## Energy and central carbon metabolites in human small airway epithelial cells 15 hours after RSV infection

Primary human small airway epithelial cells were moved to growth-factor-free basal medium and infected with respiratory syncytial virus (RSV), a pneumovirus that replicates in the airway epithelium. Cells at 15 hours after infection are compared with cells harvested at the time of infection. A targeted LC-MS panel of adenine nucleotides, redox cofactors and central carbon intermediates was measured.

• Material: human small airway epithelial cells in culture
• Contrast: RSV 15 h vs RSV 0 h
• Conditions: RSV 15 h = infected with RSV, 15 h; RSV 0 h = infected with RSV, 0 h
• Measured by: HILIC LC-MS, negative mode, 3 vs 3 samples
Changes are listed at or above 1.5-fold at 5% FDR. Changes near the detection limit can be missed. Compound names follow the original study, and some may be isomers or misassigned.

Of 19 compounds compared, 1 was higher and none lower in “RSV 15 h” than in “RSV 0 h”.

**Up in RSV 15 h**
• AMP	12x, 3/3 agree

AMP rises about twelvefold, which points to a drop in cellular energy charge. Adenylate levels are sensitive to how fast cells are quenched. No time-matched uninfected cultures were included.